Alpha-1,4 glucan phosphorylase (PYGL), Gallus gallus

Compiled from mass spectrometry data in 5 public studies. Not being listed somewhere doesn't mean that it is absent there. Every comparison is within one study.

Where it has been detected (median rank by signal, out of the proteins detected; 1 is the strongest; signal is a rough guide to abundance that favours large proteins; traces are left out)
- liver: no. 240 of 3300 (2 studies, 210 to 270)
- DT40 cells: no. 1600 of 5100 (2 studies, 1300 to 1900)
- brain: no. 1900 of 6300 (1 study)